**RH48101p (Dmel\CG17121), Drosophila melanogaster**

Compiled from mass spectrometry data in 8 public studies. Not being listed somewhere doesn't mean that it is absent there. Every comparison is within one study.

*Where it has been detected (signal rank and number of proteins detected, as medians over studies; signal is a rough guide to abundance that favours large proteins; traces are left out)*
• trachea; no. 290 of 700 (1 study)
• head; no. 1200 of 5300 (3 studies, 1100 to 1200)
• male accessory gland; no. 680 of 1500 (1 study)
• female reproductive tract; no. 810 of 1700 (1 study)
• prepupa; no. 2500 of 6900 (1 study)
• larva; no. 2500 of 5100 (2 studies, 2300 to 2700)

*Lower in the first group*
• salm knockdown vs wild type, in indirect flight muscles of adult Drosophila melanogaster: 2.1× (n=2)